== Venetoclax-azacitidine-resistant versus parental human HL-60 leukemia cells: whole-cell proteome [1-169 of 1015] ==

A subline of the HL-60 acute myeloid leukemia line that no longer responds to combined venetoclax and azacitidine was compared with the sensitive parental line. Venetoclax inhibits the anti-apoptotic protein BCL-2, and azacitidine is a hypomethylating nucleoside analogue. Resistance to this combination in AML has been linked to a greater reliance on mitochondrial oxidative phosphorylation.

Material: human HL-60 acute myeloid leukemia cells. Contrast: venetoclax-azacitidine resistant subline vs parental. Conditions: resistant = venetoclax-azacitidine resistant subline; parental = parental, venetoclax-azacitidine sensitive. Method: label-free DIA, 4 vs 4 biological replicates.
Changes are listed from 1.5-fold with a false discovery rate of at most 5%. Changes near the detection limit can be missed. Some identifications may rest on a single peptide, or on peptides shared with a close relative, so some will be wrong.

Of 5355 proteins compared, 555 were higher and 460 lower in “resistant” than in “parental”.

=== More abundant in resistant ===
gene_name	accession	description	factor	consistent_replicates
CLC	Q05315	Galectin-10	59-fold	4/4
PRTN3	P24158	Myeloblastin	36-fold	4/4
EPX	P11678	Eosinophil peroxidase	20-fold	4/4
PNMA5	Q96PV4	Paraneoplastic antigen-like protein 5	18-fold	4/4
TKTL1	P51854	Transketolase-like protein 1	17-fold	4/4
HLA-B	P01889	HLA class I histocompatibility antigen, B alpha chain	13-fold	4/4
DUSP3	P51452	Dual specificity protein phosphatase 3	12-fold	4/4
CTSZ	Q9UBR2	Cathepsin Z	10-fold	4/4
HK1	P19367	Hexokinase-1	9.4-fold	4/4
CR1	P17927	Complement receptor type 1	8.5-fold	4/4
HLA-A	P04439	HLA class I histocompatibility antigen, A alpha chain	8.1-fold	4/4
H1-1	Q02539	Histone H1.1	6.7-fold	4/4
ARRB1	P49407	Beta-arrestin-1	6.5-fold	4/4
APOBEC3F	Q8IUX4	DNA dC->dU-editing enzyme APOBEC-3F	6.5-fold	4/4
FCHSD1	Q86WN1	F-BAR and double SH3 domains protein 1	6.4-fold	4/4
TYROBP	O43914	TYRO protein tyrosine kinase-binding protein	6.1-fold	4/4
PRG2	P13727	Bone marrow proteoglycan	5.7-fold	4/4
LGALS3BP	Q08380	Galectin-3-binding protein	5.7-fold	4/4
PTMS	P20962	Parathymosin	5.7-fold	4/4
MCL1	Q07820	Induced myeloid leukemia cell differentiation protein Mcl-1	5.6-fold	4/4
THEM4	Q5T1C6	Acyl-coenzyme A thioesterase THEM4	5.3-fold	4/4
CRIP1	P50238	Cysteine-rich protein 1	5.2-fold	4/4
PRUNE1	Q86TP1	Exopolyphosphatase PRUNE1	5.1-fold	4/4
CAST	P20810	Calpastatin	4.9-fold	4/4
FUCA1	P04066	Tissue alpha-L-fucosidase	4.7-fold	4/4
GOLPH3L	Q9H4A5	Golgi phosphoprotein 3-like	4.6-fold	4/4
GSN	P06396	Gelsolin	4.6-fold	4/4
ISG15	P05161	Ubiquitin-like protein ISG15	4.5-fold	4/4
NAGK	Q9UJ70	N-acetyl-D-glucosamine kinase	4.4-fold	4/4
IGF2BP2	Q9Y6M1	Insulin-like growth factor 2 mRNA-binding protein 2	4.3-fold	4/4
FTH1	P02794	Ferritin heavy chain	4.3-fold	4/4
MCCC2	Q9HCC0	Methylcrotonoyl-CoA carboxylase beta chain, mitochondrial	4.3-fold	4/4
CENPB	P07199	Major centromere autoantigen B	4.3-fold	4/4
PCYOX1L	Q8NBM8	Prenylcysteine oxidase 1-like	4.2-fold	4/4
DGKZ	Q13574	Diacylglycerol kinase zeta	4.2-fold	4/4
XIRP2	A4UGR9	Xin actin-binding repeat-containing protein 2	4.1-fold	4/4
CPT1A	P50416	Carnitine O-palmitoyltransferase 1, liver isoform	4.1-fold	4/4
CYB5R1	Q9UHQ9	NADH-cytochrome b5 reductase 1	4.1-fold	4/4
TBXAS1	P24557	Thromboxane-A synthase	4-fold	4/4
CTSS	P25774	Cathepsin S	4-fold	4/4
CERS2	Q96G23	Ceramide synthase 2	4-fold	4/4
APOE	P02649	Apolipoprotein E	4-fold	4/4
BLVRA	P53004	Biliverdin reductase A	3.9-fold	4/4
PRDX2	P32119	Peroxiredoxin-2	3.9-fold	4/4
LYZ	P61626	Lysozyme C	3.9-fold	4/4
DDAH2	O95865	Putative hydrolase DDAH2	3.9-fold	4/4
TMEM167A	Q8TBQ9	Protein kish-A	3.8-fold	4/4
CTSD	P07339	Cathepsin D	3.8-fold	4/4
PAK1	Q13153	Serine/threonine-protein kinase PAK 1	3.8-fold	4/4
S100A11	P31949	Protein S100-A11	3.7-fold	4/4
HIP1R	O75146	Huntingtin-interacting protein 1-related protein	3.7-fold	4/4

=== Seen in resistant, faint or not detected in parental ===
gene	accession	protein_name	replicates_detected
BPI	P17213	Bactericidal permeability-increasing protein	4/4
UCHL1	P09936	Ubiquitin carboxyl-terminal hydrolase isozyme L1	4/4
FKBP11	Q9NYL4	Peptidyl-prolyl cis-trans isomerase FKBP11	4/4
FSCN1	Q16658	Fascin	4/4
H1-6	P22492	Histone H1t	4/4
PTGR1	Q14914	Prostaglandin reductase 1	4/4
TDRKH	Q9Y2W6	Tudor and KH domain-containing protein	4/4
ZNF595	Q8IYB9	Zinc finger protein 595	4/4
IFI30	P13284	Gamma-interferon-inducible lysosomal thiol reductase	4/4
AK1	P00568	Adenylate kinase isoenzyme 1	4/4
UPP1	Q16831	Uridine phosphorylase 1	4/4
UAP1L1	Q3KQV9	UDP-N-acetylhexosamine pyrophosphorylase-like protein 1	4/4
CD4	P01730	T-cell surface glycoprotein CD4	4/4
S100A8	P05109	Protein S100-A8	4/4
CKMT1A/CKMT2	P12532	Creatine kinase U-type, mitochondrial	4/4
CES1	P23141	Liver carboxylesterase 1	4/4
CBR4	Q8N4T8	3-oxoacyl-[acyl-carrier-protein] reductase	4/4
NIBAN2	Q96TA1	Protein Niban 2	4/4
ACP6	Q9NPH0	Lysophosphatidic acid phosphatase type 6	4/4
TYMP	P19971	Thymidine phosphorylase	4/4
ACBD7	Q8N6N7	Acyl-CoA-binding domain-containing protein 7	4/4
CD74	P04233	HLA class II histocompatibility antigen gamma chain	4/4
DEFA1	P59665	Neutrophil defensin 1	4/4
SORT1	Q99523	Sortilin	4/4
SLC38A10	Q9HBR0	Solute carrier family 38 member 10	4/4
HDHD3	Q9BSH5	Haloacid dehalogenase-like hydrolase domain-containing protein 3	4/4
CROCC	Q5TZA2	Rootletin	4/4
FOXR1	Q6PIV2	Forkhead box protein R1	4/4
PLIN3	O60664	Perilipin-3	4/4
GSTM1	P09488	Glutathione S-transferase Mu 1	4/4
CFD	P00746	Complement factor D	4/4
EEPD1	Q7L9B9	Endonuclease/exonuclease/phosphatase family domain-containing protein 1	4/4
HDGFL3	Q9Y3E1	Hepatoma-derived growth factor-related protein 3	4/4
MAGEA9	P43362	Melanoma-associated antigen 9	4/4
PPP2R5C	Q13362	Serine/threonine-protein phosphatase 2A 56 kDa regulatory subunit gamma isoform	4/4
SSX2	Q16385	Protein SSX2	4/4
DYSF	O75923	Dysferlin	4/4
GPR108	Q9NPR9	Protein GPR108	4/4
MINDY1	Q8N5J2	Ubiquitin carboxyl-terminal hydrolase MINDY-1	4/4
CES3	Q6UWW8	Carboxylesterase 3	4/4
TMT1A	Q9H8H3	Thiol S-methyltransferase TMT1A	4/4
TTC38	Q5R3I4	Tetratricopeptide repeat protein 38	4/4
AKR1C2	P52895	Aldo-keto reductase family 1 member C2	4/4
MTURN	Q8N3F0	Maturin	4/4
H1-0	P07305	Histone H1.0	4/4
PREX1	Q8TCU6	Phosphatidylinositol 3,4,5-trisphosphate-dependent Rac exchanger 1 protein	4/4
EPB41L4B/EPB41L5	Q9H329	Band 4.1-like protein 4B	4/4
ARHGAP18	Q8N392	Rho GTPase-activating protein 18	4/4
ACADSB	P45954	Short/branched chain specific acyl-CoA dehydrogenase, mitochondrial	4/4
C4A	P0C0L4	Complement C4-A	4/4
MIER3	Q7Z3K6	Mesoderm induction early response protein 3	4/4

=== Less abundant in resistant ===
symbol	protein_id	protein_name	factor	consistent_replicates
TFG	Q92734	Protein TFG	20-fold	3/3
CCNT1	O60563	Cyclin-T1	12-fold	3/3
NCR3LG1	Q68D85	Natural cytotoxicity triggering receptor 3 ligand 1	7.1-fold	3/3
IGLL1	P15814	Immunoglobulin lambda-like polypeptide 1	7.1-fold	3/3
PPP1R14B	Q96C90	Protein phosphatase 1 regulatory subunit 14B	6.4-fold	4/4
ATF1	P18846	Cyclic AMP-dependent transcription factor ATF-1	6.4-fold	4/4
SESN2	P58004	Sestrin-2	6.2-fold	4/4
RBM26	Q5T8P6	RNA-binding protein 26	6-fold	2/2
SERPINB10	P48595	Serpin B10	5.6-fold	4/4
MLC1	Q15049	Membrane protein MLC1	5.5-fold	4/4
LAT2	Q9GZY6	Linker for activation of T-cells family member 2	5.1-fold	4/4
C1orf122	Q6ZSJ8	Uncharacterized protein C1orf122	5-fold	4/4
EIF4G2	P78344	Eukaryotic translation initiation factor 4 gamma 2	4.7-fold	4/4
KDM5C	P41229	Lysine-specific demethylase 5C	4.6-fold	3/3
S100P	P25815	Protein S100-P	4.5-fold	4/4
DAXX	Q9UER7	Death domain-associated protein 6	4.4-fold	2/2
MAFG	O15525	Transcription factor MafG	4.4-fold	4/4
SPTY2D1	Q68D10	Protein SPT2 homolog	4.1-fold	4/4
CST7	O76096	Cystatin-F	4-fold	4/4
RNF214	Q8ND24	RING finger protein 214	4-fold	2/2
DNAJC12	Q9UKB3	DnaJ homolog subfamily C member 12	4-fold	2/2
CARD9	Q9H257	Caspase recruitment domain-containing protein 9	4-fold	4/4
SLC38A2	Q96QD8	Sodium-coupled neutral amino acid symporter 2	4-fold	4/4
NDFIP2	Q9NV92	NEDD4 family-interacting protein 2	3.9-fold	4/4
NOL12	Q9UGY1	Nucleolar protein 12	3.8-fold	4/4
ZNF143	P52747	Zinc finger protein 143	3.8-fold	4/4
LEF1	Q9UJU2	Lymphoid enhancer-binding factor 1	3.7-fold	3/3
PPP1R27	Q86WC6	Protein phosphatase 1 regulatory subunit 27	3.7-fold	4/4
ITM2A	O43736	Integral membrane protein 2A	3.6-fold	4/4
NAT1	P18440	Arylamine N-acetyltransferase 1	3.6-fold	2/2
CXCR4	P61073	C-X-C chemokine receptor type 4	3.5-fold	3/3
SLC38A5	Q8WUX1	Sodium-coupled neutral amino acid transporter 5	3.5-fold	4/4
IL17RA	Q96F46	Interleukin-17 receptor A	3.4-fold	3/3
WDR54	Q9H977	WD repeat-containing protein 54	3.4-fold	3/3
TNFRSF8	P28908	Tumor necrosis factor receptor superfamily member 8	3.4-fold	4/4
ST14	Q9Y5Y6	Suppressor of tumorigenicity 14 protein	3.3-fold	4/4
CLN6	Q9NWW5	Ceroid-lipofuscinosis neuronal protein 6	3.2-fold	3/3
TRIP6	Q15654	Thyroid receptor-interacting protein 6	3.2-fold	4/4
TUSC2	O75896	Tumor suppressor candidate 2	3.2-fold	2/2
CDK12	Q9NYV4	Cyclin-dependent kinase 12	3.2-fold	4/4
YES1	P07947	Tyrosine-protein kinase Yes	3.2-fold	4/4
DOCK8	Q8NF50	Dedicator of cytokinesis protein 8	3.2-fold	3/3
SLC7A5	Q01650	Large neutral amino acids transporter small subunit 1	3.2-fold	4/4
SATB1	Q01826	DNA-binding protein SATB1	3.2-fold	4/4
ASS1	P00966	Argininosuccinate synthase	3.1-fold	4/4
MGST1	P10620	Microsomal glutathione S-transferase 1	3.1-fold	4/4
TMEM59	Q9BXS4	Transmembrane protein 59	3.1-fold	3/3
HCFC1	P51610	Host cell factor 1	3.1-fold	4/4
BCL2	P10415	Apoptosis regulator Bcl-2	3.1-fold	4/4
BOC	Q9BWV1	Brother of CDO	3-fold	4/4
SLC7A6	Q92536	Y+L amino acid transporter 2	3-fold	3/3

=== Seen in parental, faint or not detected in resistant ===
symbol	protein_id	protein_name	replicates_detected
ELMO3	Q96BJ8	Engulfment and cell motility protein 3	4/4
CLEC5A	Q9NY25	C-type lectin domain family 5 member A	4/4
MLKL	Q8NB16	Mixed lineage kinase domain-like protein	4/4
STAM	Q92783	Signal transducing adapter molecule 1	4/4
TCF3	P15923	Transcription factor E2-alpha	4/4
PDP2	Q9P2J9	[Pyruvate dehydrogenase [acetyl-transferring]]-phosphatase 2, mitochondrial	4/4
SNRPB	P14678	Small nuclear ribonucleoprotein-associated proteins B and B'	4/4
CRTC2	Q53ET0	CREB-regulated transcription coactivator 2	4/4
TMEM131L	A2VDJ0	Transmembrane protein 131-like	4/4
ZNF579	Q8NAF0	Zinc finger protein 579	4/4
CLSPN	Q9HAW4	Claspin	4/4
UBE2Q1	Q7Z7E8	Ubiquitin-conjugating enzyme E2 Q1	4/4
MAFK	O60675	Transcription factor MafK	4/4
CRACR2A	Q9BSW2	EF-hand calcium-binding domain-containing protein 4B	4/4
RTL8A	Q9BWD3	Retrotransposon Gag-like protein 8A	4/4
PMS1	P54277	PMS1 protein homolog 1	4/4

MCL1 is higher in the resistant cells. It is an anti-apoptotic BCL-2 family member that venetoclax does not target and a known route to escape from the drug. The testis-specific histone H1t and HLA class I chains also rise, which fits long exposure to a DNA-hypomethylating agent, while eosinophil granule proteins (Charcot-Leyden crystal protein, eosinophil peroxidase, major basic protein) point to a shift in differentiation. The resistant line is a single selected population, so some differences may reflect clonal selection rather than the resistance mechanism itself.